# REEP4 Receptor expression-enhancing protein, Chlorocebus sabaeus [A0A0D9RVH8]

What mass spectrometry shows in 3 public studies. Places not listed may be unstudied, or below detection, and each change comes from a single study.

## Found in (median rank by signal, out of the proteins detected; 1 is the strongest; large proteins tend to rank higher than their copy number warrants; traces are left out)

• Vero E6 cells: no. 2400 of 5100 (2 studies, 1800 to 2900)
• Vero E6 cells (Chlorocebus sabaeus with Severe acute respiratory syndrome coronavirus 2): no. 2900 of 5200 (2 studies, 2500 to 3300)
• COS-7 cells: no. 4400 of 7900 (1 study)